**Lipoprotein (PA14_41980), Pseudomonas aeruginosa**

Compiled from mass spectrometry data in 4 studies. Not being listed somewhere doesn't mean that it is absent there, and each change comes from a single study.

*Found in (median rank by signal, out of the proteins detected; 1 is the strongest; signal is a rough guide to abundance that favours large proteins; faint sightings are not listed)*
- cultured cells | #1400 of 2700 (3 studies, 550 to 1400)

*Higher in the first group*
- Pseudomonas aeruginosa PA14 cells grown in metal-replete chemically defined medium; 10 µM calprotectin vs untreated: 1.8x (n=5)
- Pseudomonas aeruginosa PA14 liquid cultures; 10 h vs 1 h of growth: 1.7x (n=4)

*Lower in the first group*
- Pseudomonas aeruginosa UCBPP-PA14 cells in MOPS minimal medium; nutrient-replete growth vs 48 h nitrogen starvation: 12x (n=4)
- Pseudomonas aeruginosa PA14 liquid cultures; 3 h vs 1 h of growth: 2.9x (n=4)